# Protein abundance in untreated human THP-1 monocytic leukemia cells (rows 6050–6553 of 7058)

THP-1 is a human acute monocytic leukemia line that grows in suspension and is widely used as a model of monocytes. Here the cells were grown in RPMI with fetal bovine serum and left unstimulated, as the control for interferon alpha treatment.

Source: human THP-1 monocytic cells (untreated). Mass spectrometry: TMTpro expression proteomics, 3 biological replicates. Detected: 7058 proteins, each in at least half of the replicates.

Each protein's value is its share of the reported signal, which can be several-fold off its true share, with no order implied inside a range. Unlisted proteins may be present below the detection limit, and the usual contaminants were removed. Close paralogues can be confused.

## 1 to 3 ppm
ABHD3 [Q8WU67]; ACBD6 [Q9BR61]; ACTR3B [Q9P1U1]; ADAM15 [Q13444]; ADGRL2 [O95490]; AGGF1 [Q8N302]; AGPAT1 [Q99943]; AHDC1 [Q5TGY3]; AIFM2 [Q9BRQ8]; AKAP13 [Q12802]; ANKRD13D [Q6ZTN6]; ANKRD46 [Q86W74]; ANXA8 [P13928]; ARHGAP19 [Q14CB8]; ARHGEF16 [Q5VV41]; ARL15 [Q9NXU5]; ARPP19 [P56211]; ARRB2 [P32121]; ASAP2 [O43150]; ASB6 [Q9NWX5]; ATP23 [Q9Y6H3]; ATP4A [P20648]; BACC1 [Q8IXM2]; BAK1 [Q16611]; BCORL1 [Q5H9F3]; BCS1L [Q9Y276]; C2CD2L [O14523].
C3orf38 [Q5JPI3]; C8orf88 [P0DMB2]; C9orf85 [Q96MD7]; CALCOCO1 [Q9P1Z2]; CAMLG [P49069]; CBR3 [O75828]; CCDC169 [A6NNP5]; CCDC18 [Q5T9S5]; CCM2 [Q9BSQ5]; CCNT2 [O60583]; CD70 [P32970]; CDH11 [P55287]; CDH13 [P55290]; CENPW [Q5EE01]; CHCHD6 [Q9BRQ6]; CLN5 [O75503]; CNNM3 [Q8NE01]; COL12A1 [Q99715]; COMMD2 [Q86X83]; CROCC [Q5TZA2]; CYB5R2 [Q6BCY4]; DGKH [Q86XP1]; DHCR7 [Q9UBM7]; DROSHA [Q9NRR4]; EIF4EBP2 [Q13542]; ELP6 [Q0PNE2]; EOGT [Q5NDL2].
EPC2 [Q52LR7]; ERO1B [Q86YB8]; EVI5L [Q96CN4]; EXOC6B [Q9Y2D4]; F9 [P00740]; FAM184A [Q8NB25]; FAM20B [O75063]; FAM234A [Q9H0X4]; FAM76A [Q8TAV0]; FGFR1OP2 [Q9NVK5]; FMOD [Q06828]; GFOD2 [Q3B7J2]; GIMAP1 [Q8WWP7]; GLIPR1 [P48060]; GOLGA6L6 [A8MZA4]; GYG2 [O15488]; GYPC [P04921]; HASPIN [Q8TF76]; HSCB [Q8IWL3]; HSP90AA4P [Q58FG1]; HSPA1L [P34931]; HSPBAP1 [Q96EW2]; HYCC2 [Q8IXS8]; IFITM1 [P13164]; IFRD2 [Q12894]; IFT122 [Q9HBG6]; IFT172 [Q9UG01].
IGFALS [P35858]; INPP1 [P49441]; ISCA1 [Q9BUE6]; ITGA2 [P17301]; ITPRIP [Q8IWB1]; KLF13 [Q9Y2Y9]; KLHDC3 [Q9BQ90]; KPTN [Q9Y664]; LAMB1 [P07942]; LCOR [Q96JN0]; LENG1 [Q96BZ8]; LGALS9C [Q6DKI2]; LIMK1 [P53667]; LIX1L [Q8IVB5]; LPIN3 [Q9BQK8]; LRRC1 [Q9BTT6]; MAD2L2 [Q9UI95]; MAGED1 [Q9Y5V3]; MAN1A1 [P33908]; MAP3K11 [Q16584]; MBTD1 [Q05BQ5]; MCPH1 [Q8NEM0]; MED12L [Q86YW9]; MED23 [Q9ULK4]; MEGF8 [Q7Z7M0]; METTL2A [Q96IZ6]; METTL5 [Q9NRN9].
MFSD2A [Q8NA29]; MKRN4P [Q13434]; MLLT6 [P55198]; MROH1 [Q8NDA8]; MTBP [Q96DY7]; MTMR4 [Q9NYA4]; MUL1 [Q969V5]; MYBL2 [P10244]; MYO9A [B2RTY4]; MZT2A [Q6P582]; N4BP2L2 [Q92802]; NAAA [Q02083]; NAGPA [Q9UK23]; NEFH [P12036]; NF1 [P21359]; NFKBIL1 [Q9UBC1]; NKAPD1 [Q6ZUT1]; NXT1 [Q9UKK6]; ORAI1 [Q96D31]; OSBPL5 [Q9H0X9]; PAK4 [O96013]; PAN3 [Q58A45]; PAQR8 [Q8TEZ7]; PBX2 [P40425]; PBX3 [P40426]; PCDHGC3 [Q9UN70]; PCIF1 [Q9H4Z3].
PDE6D [O43924]; PDK3 [Q15120]; PDZD8 [Q8NEN9]; PEA15 [Q15121]; PGPEP1 [Q9NXJ5]; PIGA [P37287]; PPP1R11 [O60927]; PPP2R2D [Q66LE6]; PPP2R3A [Q06190]; PPP2R5C [Q13362]; PRMT7 [Q9NVM4]; PROSER1 [Q86XN7]; PRUNE1 [Q86TP1]; PTPRE [P23469]; PWWP2B [Q6NUJ5]; RABEP2 [Q9H5N1]; RAD51C [O43502]; RALGAPA2 [Q2PPJ7]; RASAL1 [O95294]; RBL2 [Q08999]; RBM12B [Q8IXT5]; RBM47 [A0AV96]; RCCD1 [A6NED2]; RFXANK [O14593]; RINL [Q6ZS11]; RNF34 [Q969K3]; RP9 [Q8TA86].
RPP25L [Q8N5L8]; RUBCNL [Q9H714]; RUNX3 [Q13761]; RWDD4 [Q6NW29]; SAR1B [Q9Y6B6]; SCRN1 [Q12765]; SELENOO [Q9BVL4]; SENP5 [Q96HI0]; SEPTIN3 [Q9UH03]; SESTD1 [Q86VW0]; SETD5 [Q9C0A6]; SH3BP5L [Q7L8J4]; SHPK [Q9UHJ6]; SIVA1 [O15304]; SLC20A1 [Q8WUM9]; SLC25A40 [Q8TBP6]; SLC30A5 [Q8TAD4]; SLC30A7 [Q8NEW0]; SLC31A1 [O15431]; SLC35C2 [Q9NQQ7]; SMIM13 [P0DJ93]; SP140L [Q9H930]; SPATA2 [Q9UM82]; SPRED2 [Q7Z698]; SPTBN5 [Q9NRC6]; SRXN1 [Q9BYN0]; ST3GAL4 [Q11206].
STARD3NL [O95772]; STK25 [O00506]; STXBP4 [Q6ZWJ1]; SULT1A3 [P0DMM9]; SUOX [P51687]; TBL1X [O60907]; TCAF1 [Q9Y4C2]; TGFBR1 [P36897]; THAP4 [Q8WY91]; TIGAR [Q9NQ88]; TIMP2 [P16035]; TINF2 [Q9BSI4]; TK2 [O00142]; TMEM106B [Q9NUM4]; TMEM126B [Q8IUX1]; TMTC3 [Q6ZXV5]; TNRC6C [Q9HCJ0]; TOR3A [Q9H497]; TP53I11 [O14683]; TRIM41 [Q8WV44]; TSC1 [Q92574]; TSC22D1 [Q15714]; TSEN34 [Q9BSV6]; TTC17 [Q96AE7]; TUBE1 [Q9UJT0]; TUBGCP5 [Q96RT8]; UBTD2 [Q8WUN7].
UQCC6 [Q69YU5]; USP28 [Q96RU2]; VAV2 [P52735]; VDR [P11473]; VPS50 [Q96JG6]; WDR47 [O94967]; WDR83 [Q9BRX9]; ZBTB1 [Q9Y2K1]; ZC3H10 [Q96K80]; ZDHHC20 [Q5W0Z9]; ZNF141 [Q15928]; ZNF16 [P17020]; ZNF174 [Q15697]; ZNF225 [Q9UK10]; ZNF3 [P17036]; ZNF667 [Q5HYK9]; ZSWIM8 [A7E2V4].

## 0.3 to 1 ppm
ABHD13 [Q7L211]; ABI2 [Q9NYB9]; ACCS [Q96QU6]; ACOT2 [P49753]; AGO3 [Q9H9G7]; ALDH3B1 [P43353]; ALG11 [Q2TAA5]; ANKLE1 [Q8NAG6]; AP3M2 [P53677]; AP5M1 [Q9H0R1]; ARHGAP32 [A7KAX9]; ARL8A [Q96BM9]; ARMC7 [Q9H6L4]; ARMH3 [Q5T2E6]; ASNSD1 [Q9NWL6]; ATF6 [P18850]; ATXN7L3B [Q96GX2]; AUH [Q13825]; AZGP1 [P25311]; BACH1 [O14867]; BAZ2B [Q9UIF8]; BCAM [P50895]; BCAR1 [P56945]; BCL10 [O95999]; BEND3 [Q5T5X7]; BICRA [Q9NZM4]; BLOC1S3 [Q6QNY0]; BLOC1S4 [Q9NUP1].
BRF1 [Q92994]; BRF2 [Q9HAW0]; BRK1 [Q8WUW1]; BRWD1 [Q9NSI6]; C17orf75 [Q9HAS0]; C1orf122 [Q6ZSJ8]; C1orf43 [Q9BWL3]; C8orf76 [Q96K31]; CADM4 [Q8NFZ8]; CAMKMT [Q7Z624]; CAMSAP2 [Q08AD1]; CAMSAP3 [Q9P1Y5]; CASP10 [Q92851]; CASP9 [P55211]; CBX2 [Q14781]; CCDC127 [Q96BQ5]; CCDC14 [Q49A88]; CCDC28A [Q8IWP9]; CD300LF [Q8TDQ1]; CD74 [P04233]; CENATAC [Q86UT8]; CENPP [Q6IPU0]; CEP290 [O15078]; CERCAM [Q5T4B2]; CHD6 [Q8TD26]; CHSY1 [Q86X52]; CLYBL [Q8N0X4]; CNST [Q6PJW8].
COMMD3 [Q9UBI1]; COP1 [Q8NHY2]; COQ8B [Q96D53]; CRBN [Q96SW2]; CRTC3 [Q6UUV7]; CUL9 [Q8IWT3]; CXXC5 [Q7LFL8]; CYTH2 [Q99418]; DCAF15 [Q66K64]; DCBLD1 [Q8N8Z6]; DHRS11 [Q6UWP2]; DHRS13 [Q6UX07]; DHX32 [Q7L7V1]; DIS3L [Q8TF46]; DMBT1 [Q9UGM3]; DNAJC14 [Q6Y2X3]; DOCK7 [Q96N67]; DTD2 [Q96FN9]; DUS4L [O95620]; DYNC2H1 [Q8NCM8]; ENPP2 [Q13822]; EPSTI1 [Q96J88]; ESCO1 [Q5FWF5]; ETFRF1 [Q6IPR1]; EXT2 [Q93063]; FAIM [Q9NVQ4]; FAM8A1 [Q9UBU6]; FARP2 [O94887].
FASTKD5 [Q7L8L6]; FAT3 [Q8TDW7]; FBXL15 [Q9H469]; FBXO3 [Q9UK99]; FCF1 [Q9Y324]; FCGR1A [P12314]; FERRY3 [Q9NQ89]; FGFR1 [P11362]; FHIP2B [Q86V87]; FTSJ1 [Q9UET6]; FUOM [A2VDF0]; FYN [P06241]; FYTTD1 [Q96QD9]; GABPB2 [Q8TAK5]; GID4 [Q8IVV7]; GID8 [Q9NWU2]; GIMAP6 [Q6P9H5]; GPATCH2 [Q9NW75]; GPR84 [Q9NQS5]; GRB10 [Q13322]; HDAC10 [Q969S8]; HDHD3 [Q9BSH5]; HERPUD1 [Q15011]; HK3 [P52790]; HSP90AA2P [Q14568]; ING1 [Q9UK53]; INPP5B [P32019]; INSIG2 [Q9Y5U4].
ITM2C [Q9NQX7]; ITPKC [Q96DU7]; ITPR3 [Q14573]; JMJD4 [Q9H9V9]; KCTD18 [Q6PI47]; KLHL8 [Q9P2G9]; LIPA [P38571]; LPIN1 [Q14693]; LPIN2 [Q92539]; LRATD2 [Q96KN1]; LRP10 [Q7Z4F1]; LRRC14 [Q15048]; MALSU1 [Q96EH3]; MAPKAP1 [Q9BPZ7]; MARCHF7 [Q9H992]; MAST2 [Q6P0Q8]; MCRIP1 [C9JLW8]; MED19 [A0JLT2]; MED22 [Q15528]; METTL21A [Q8WXB1]; MFHAS1 [Q9Y4C4]; MGAT5 [Q09328]; MLH3 [Q9UHC1]; MOCS2 [O96007]; MSRB1 [Q9NZV6]; MTMR10 [Q9NXD2]; MTX3 [Q5HYI7]; MYO5A [Q9Y4I1].
MYSM1 [Q5VVJ2]; NAB2 [Q15742]; NARF [Q9UHQ1]; NCALD [P61601]; NFAM1 [Q8NET5]; NFIL3 [Q16649]; NLRC5 [Q86WI3]; NMT2 [O60551]; NOL4L [Q96MY1]; NPFFR2 [Q9Y5X5]; NUP42 [O15504]; OGDHL [Q9ULD0]; OLFML3 [Q9NRN5]; OSBPL3 [Q9H4L5]; OTUD7B [Q6GQQ9]; OVCA2 [Q8WZ82]; PALB2 [Q86YC2]; PARS2 [Q7L3T8]; PER2 [O15055]; PHKA1 [P46020]; PIGBOS1 [A0A0B4J2F0]; PKN3 [Q6P5Z2]; PLOD2 [O00469]; PLTP [P55058]; PLXNA1 [Q9UIW2]; PNPLA2 [Q96AD5]; POGLUT2 [Q6UW63]; POP5 [Q969H6].
POT1 [Q9NUX5]; PPM1H [Q9ULR3]; PRICKLE3 [O43900]; PRKD2 [Q9BZL6]; PRR14 [Q9BWN1]; PRSS12 [P56730]; PTPN18 [Q99952]; PTPRA [P18433]; PTRH1 [Q86Y79]; Q9UF83 (Uncharacterized protein DKFZp434B061); RAB3A [P20336]; RAPGEF2 [Q9Y4G8]; RBAK [Q9NYW8]; RBBP8 [Q99708]; RIPOR1 [Q6ZS17]; RMND1 [Q9NWS8]; RNASE4 [P34096]; RNF126 [Q9BV68]; RNF168 [Q8IYW5]; RNFT1 [Q5M7Z0]; RPGR [Q92834]; RPS6KB2 [Q9UBS0]; RUSC1 [Q9BVN2]; S100A12 [P80511]; SDHAF4 [Q5VUM1]; SEMA4D [Q92854]; SFT2D3 [Q587I9]; SFXN5 [Q8TD22].
SGO1 [Q5FBB7]; SIK2 [Q9H0K1]; SLC15A4 [Q8N697]; SLC27A1 [Q6PCB7]; SLC4A7 [Q9Y6M7]; SLX4IP [Q5VYV7]; SNX30 [Q5VWJ9]; SNX8 [Q9Y5X2]; SOS2 [Q07890]; SPINDOC [Q9BUA3]; SPOP [O43791]; SPOPL [Q6IQ16]; SPRYD3 [Q8NCJ5]; SPTBN2 [O15020]; SREBF2 [Q12772]; SS18L1 [O75177]; STEAP3 [Q658P3]; STK32C [Q86UX6]; STRADA [Q7RTN6]; SUPT20H [Q8NEM7]; SYTL1 [Q8IYJ3]; TBC1D10A [Q9BXI6]; TBC1D12 [O60347]; TBC1D17 [Q9HA65]; TCEANC2 [Q96MN5]; TEPSIN [Q96N21]; TFE3 [P19532]; THNSL1 [Q8IYQ7].
TICAM1 [Q8IUC6]; TIMM10 [P62072]; TM7SF3 [Q9NS93]; TMEM41B [Q5BJD5]; TMEM70 [Q9BUB7]; TNC [P24821]; TNRC18 [O15417]; TNXB [P22105]; TOP1MT [Q969P6]; TPGS2 [Q68CL5]; TRAPPC6A [O75865]; TRAPPC6B [Q86SZ2]; TRIM65 [Q6PJ69]; TRIM69 [Q86WT6]; TRMT10A [Q8TBZ6]; TSPAN31 [Q12999]; TTYH3 [Q9C0H2]; UBE2D1 [P51668]; UBE2F [Q969M7]; UBE2L5 [A0A1B0GUS4]; UCKL1 [Q9NWZ5]; USF1 [P22415]; USP37 [Q86T82]; UXT [Q9UBK9]; VAMP3 [Q15836]; VCAN [P13611]; VPS54 [Q9P1Q0]; WDR6 [Q9NNW5].
WDR7 [Q9Y4E6]; ZBTB10 [Q96DT7]; ZBTB43 [O43298]; ZBTB44 [Q8NCP5]; ZC3H12A [Q5D1E8]; ZNF324 [O75467]; ZNF354A [O60765]; ZNF362 [Q5T0B9]; ZNF445 [P59923]; ZNF526 [Q8TF50]; ZNF564 [Q8TBZ8]; ZNF579 [Q8NAF0]; ZNF593 [O00488]; ZNF639 [Q9UID6]; ZNF655 [Q8N720]; ZNF740 [Q8NDX6]; ZNF770 [Q6IQ21]; ZNF780A [O75290]; ZNF791 [Q3KP31].